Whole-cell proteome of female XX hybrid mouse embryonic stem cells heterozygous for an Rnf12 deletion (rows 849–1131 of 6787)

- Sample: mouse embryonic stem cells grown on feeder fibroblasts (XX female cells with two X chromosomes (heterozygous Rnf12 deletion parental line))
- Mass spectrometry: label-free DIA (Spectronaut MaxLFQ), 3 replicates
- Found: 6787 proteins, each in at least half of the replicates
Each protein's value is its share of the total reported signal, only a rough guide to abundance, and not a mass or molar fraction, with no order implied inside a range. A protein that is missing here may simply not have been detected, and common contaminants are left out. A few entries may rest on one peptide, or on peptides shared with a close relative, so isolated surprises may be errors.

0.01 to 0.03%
Aaas; Abcf1; Acot9; Actr2; Adnp; Afdn; Apex1; Aqr; Arpc2; Asns; Asph; Atp1b1; Atp5if1; Atp6v1a; Atxn10; Aurkb; Basp1; Bax; Baz2a; Bcas2; Bcat1; Bzw2.
Cadps2; Cap1; Capza1; Capzb; Cat; Ccdc86; Cdc37; Cdc42; Cdca8; Cdk11b; Celf1; Champ1; Cisd1; Clpx; Cndp2; Cnpy2; Col18a1; Colgalt1; Copa; Copb2; Cpsf1; Cpsf2.
Cpsf6; Crnkl1; Ctnnbl1; Ctps1; Ctsb; Cyp51a1; Dazap1; Dcaf13; Dcakd; Ddx51; Ddx52; Ddx6; Dhx37; Dido1; Dnaja1; Dnaja2; Dnajc11; Dnmt3b; Dppa5a; Dstn; Eed; Eif3m.
Eif5; Elp1; Emc1; Emg1; ENSEMBL:ENSBTAP00000024146 ((Bos taurus) similar to alpha-2-macroglobulin isoform 1); Epha2; Esyt1; Exosc2; Ezr; Fam136a; Farsa; Fkbp10; Fkbp1a; Flnc; G6pdx; Gcn1; Gldc; Glo1; Glrx3; Glyr1; Gnai2; Gnb2.
Gnl2; Gnl3l; Got1; Gstp1; Gtf2i; Hadh; Hat1; Hexb; Hibadh; Hnrnph1; Hsd17b12; Ifitm3; Ik; Imp3; Incenp; Irf2bpl; Isyna1; Itga6; Jade1; Kat7; Kdm1a; Kdm5b.
Kif22; Kif23; Knop1; Kpna3; Lamp2; Lima1; Lin28a; Lman1; Lrpap1; Lsg1; Luc7l; Macf1; Mapk1; Marcks; Mars1; Mbd3; Mdh1; Me2; Mga; Mlec; Morc3; Morf4l1.
Mrpl12; Mrps22; Mta1; Mthfd2; Myl12b; Myof; Naa15; Nap1l4; Napa; Nars1; Ncbp1; Ncln; Ncoa5; Ndufa9; Ndufb5; Ndufs2; Ndufs3; Ndufv1; Nhp2; Nid2; Nip7; Nkrf.
Noc4l; Nol8; Nop53; Npepps; Nucb1; Nup85; Oat; Ola1; Opa1; Orc1; Orc2; Oxct1; Pabpc4; Paf1; Pak1ip1; Pbdc1; Pbrm1; Pds5a; Pds5b; Pfas; Pfkl; Pgam5.
Phf3; Phgdh; Plaa; Plrg1; Pmpcb; Pnpt1; Pogz; Poldip2; Poldip3; Polr1b; Polr1c; Polr2c; Por; Ppp1r10; Prdx5; Prpf3; Prpf4; Prps1; Psat1; Psma2; Psma4; Psma6.
Psmb1; Psmb2; Psmb4; Psmd7; Pspc1; Ptk7; Rab10; Rab18; Rab1b; Rab6a; Rab9a; Racgap1; Rad21; Rad23b; Rbm19; Rbm34; Rcl1; Rps10; Rps27; Rrm1; Rrp7a; Samm50.
Sars1; Scfd1; Scpep1; Sec22b; Sf3a2; Sf3b6; Sfxn1; Slc16a1; Slc2a1; Sltm; Smarce1; Smc4; Smchd1; Smpd4; Srpra; Srprb; Srrm1; Srsf11; Ssr4; Stmn1; Strap; Stt3a.
Sumo1; Suz12; Sympk; Tars1; Tasor; Tbrg4; Tcea1; Tecr; Tfam; Thoc1; Thop1; Timm50; Tmed9; Tomm5; Tra2a; Trim24; Trrap; Tuba3a; Tubb2a; Tubb4a; Tubb6; Txn.
Uba2; Ubap2l; Ube2l3; Uchl1; Umps; Uqcrq; Usp14; Usp39; Vps35; Vrk1; Wdr46; Wdr5; Wdr75; Xab2; Yars1; Ylpm1; Yme1l1; Zc3h11a; Zfr.